**CHLRE_13g565850v5, Coatomer subunit alpha, Chlamydomonas reinhardtii**

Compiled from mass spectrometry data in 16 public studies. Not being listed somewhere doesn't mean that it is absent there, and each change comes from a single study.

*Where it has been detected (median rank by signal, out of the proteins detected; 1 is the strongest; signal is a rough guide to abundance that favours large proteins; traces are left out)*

- cultured cells: no. 330 of 2600 (13 studies, middle half 210 to 800)

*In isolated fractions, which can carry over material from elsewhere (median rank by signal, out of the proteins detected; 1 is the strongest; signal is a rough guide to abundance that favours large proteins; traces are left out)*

- cultured cells, membranes: no. 63 of 1800 (1 study)
- cultured cells, extracellular vesicles: no. 140 of 1400 (1 study)
- cultured cells, thylakoids: no. 240 of 2200 (1 study)